**Vibrio cholerae Acetyl-coenzyme A synthetase (acsA)**

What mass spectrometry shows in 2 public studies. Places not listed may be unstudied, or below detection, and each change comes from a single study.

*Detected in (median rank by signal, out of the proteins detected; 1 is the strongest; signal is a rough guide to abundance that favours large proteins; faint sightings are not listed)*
cultured cells  rank 320 of 2200 (1 study)

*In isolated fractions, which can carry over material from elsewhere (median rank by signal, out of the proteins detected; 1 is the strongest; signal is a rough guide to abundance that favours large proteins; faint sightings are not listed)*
cultured cells, membranes  rank 140 of 1700 (1 study)

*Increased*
rpoN knockout vs wild type [Vibrio cholerae cells]: 5.1-fold (n=4)
luxO knockout vs wild type [Vibrio cholerae cells]: 3.4-fold (n=4)
rpoN knockout vs parent strain [Vibrio cholerae N16961 cells]: 1.3-fold (n=4)
hapR complemented vs parent strain [Vibrio cholerae N16961 cells]: 3.2-fold (n=4)

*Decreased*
luxO and hapR double knockout vs luxO knockout [Vibrio cholerae cells]: 3.2-fold (n=4)